## RHTO_05461 – Glucose-repressible protein Grg1, Rhodotorula toruloides

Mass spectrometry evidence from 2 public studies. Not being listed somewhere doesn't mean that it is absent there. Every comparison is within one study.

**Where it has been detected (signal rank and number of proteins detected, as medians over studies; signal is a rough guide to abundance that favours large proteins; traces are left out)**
• cultured cells | #170 of 2600 (2 studies, 150 to 180)

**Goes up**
• Rhodotorula toruloides cells grown on xylose in batch bioreactors; 120 h stationary phase vs 48 h exponential phase: 5.9× (n=3)
• Rhodotorula toruloides cells grown on xylose in batch bioreactors; 168 h late stationary phase vs 48 h exponential phase: 6.7× (n=3)
• Rhodotorula toruloides CCT 7815 cells grown in batch bioreactors in chemically defined mineral medium; nitrogen-limited phase vs exponential phase, on xylose: 21× (n=2)